## Lysosomal-associated transmembrane protein 4B (Laptm4b) in Mus musculus [Q91XQ6]

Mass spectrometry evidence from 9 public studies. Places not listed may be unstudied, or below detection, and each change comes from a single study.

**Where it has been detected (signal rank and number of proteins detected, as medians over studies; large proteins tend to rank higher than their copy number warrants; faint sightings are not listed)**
- MII oocytes; rank 1000 of 3800 (2 studies, 920 to 1100)
- full-grown oocytes; rank 1200 of 3400 (1 study)
- oocytes; rank 1400 of 3600 (2 studies, 1200 to 1500)
- 2-cell embryo; rank 1200 of 2200 (1 study)
- 1-cell embryo; rank 1300 of 2500 (1 study)
- 4-cell embryo; rank 1700 of 3600 (2 studies, 1200 to 2100)
- stomach; rank 3800 of 7700 (1 study)

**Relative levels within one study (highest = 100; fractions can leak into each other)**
- MII oocytes 100, late 1-cell embryo 27, late 2-cell embryo 10

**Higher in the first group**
- late 1-cell embryo vs MII oocyte, in mouse oocytes and preimplantation embryos: 1.8-fold (n=3)
- bleomycin-induced fibrosis at day 28 vs healthy day 0, in lung tissue of mice: 2.5-fold (n=4)
- postnatal day 5 vs day 2, in oocytes isolated from mouse ovaries: quantified only in P5 (n=6)
- postnatal day 10 vs day 5, in oocytes isolated from mouse ovaries: 2.4-fold (n=6)
- postnatal day 15 vs day 10, in oocytes isolated from mouse ovaries: 3.9-fold (n=6)

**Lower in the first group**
- blastocyst vs full-grown oocyte, in blastocysts from C57BL/6J female x PWK/PhJ male mice, cultured in vitro from 8-cell embryos vs full-grown oocytes of C57BL/6J female mice: quantified only in Full-grown oocyte (n=2)

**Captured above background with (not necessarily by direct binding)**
- LysoTag lysosome IP vs mock IP, wild-type VPS35, in anti-HA pull-downs from immortalized mouse embryonic fibroblasts: quantified only in WT lysosome IP (n=6)
- LysoTag lysosome IP vs mock IP, VPS35 D620N, in anti-HA pull-downs from immortalized mouse embryonic fibroblasts: quantified only in D620N lysosome IP (n=6)